## srpa-72 – Signal recognition particle subunit SRP72, Caenorhabditis elegans

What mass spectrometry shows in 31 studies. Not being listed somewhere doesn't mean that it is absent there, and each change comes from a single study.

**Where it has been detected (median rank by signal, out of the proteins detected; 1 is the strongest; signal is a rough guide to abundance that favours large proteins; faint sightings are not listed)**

- adult worm [no. 360 of 2100 (1 study)]
- whole animal [no. 670 of 4700 (4 studies, 530 to 910)]
- larva [no. 580 of 3300 (1 study)]
- whole body [no. 810 of 5100 (7 studies, 770 to 1900)]
- gonad [no. 620 of 2500 (1 study)]
- young adult [no. 700 of 3000 (4 studies, 200 to 920)]
- embryo [no. 570 of 1900 (1 study)]
- intestine [no. 620 of 2100 (1 study)]
- dauer larva [no. 780 of 3100 (1 study)]
- L4 larva [no. 900 of 3800 (2 studies, 780 to 1000)]
- whole organism [no. 940 of 3800 (7 studies, 510 to 1200)]
- gravid adult [no. 970 of 3400 (1 study)]
- whole worm [no. 970 of 1400 (1 study)]

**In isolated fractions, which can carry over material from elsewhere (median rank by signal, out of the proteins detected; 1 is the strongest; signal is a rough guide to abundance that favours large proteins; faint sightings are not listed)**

- whole-animal lysate, insoluble fraction [no. 390 of 2700 (1 study)]
- L4 larva, mitochondria [no. 780 of 5900 (1 study)]
- whole animal, polysomes [no. 710 of 2900 (1 study)]
- whole animal, insoluble fraction [no. 840 of 3900 (1 study)]
- whole-animal lysate, soluble fraction [no. 940 of 4000 (1 study)]

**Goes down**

- insoluble fraction of lysate from non-synchronized hsp-17 deletion Caenorhabditis elegans heated at 37 °C; added Sip1 vs no added chaperone: 2x (n=4)
- whole adult Caenorhabditis elegans worms fed E. coli HT115; adult day 12 vs adult day 2, both control RNAi: 1.8x (n=5)

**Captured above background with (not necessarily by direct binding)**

- GFP-Trap pull-downs from Caenorhabditis elegans; GCN-1 pull-down vs N2 control: 4.2x (n=3)
- TurboID proximity-labelling pull-downs from adult Caenorhabditis elegans; TurboID::PRG-1 pull-down vs TurboID::PIE-1 3'UTR control: 3.2x (n=3)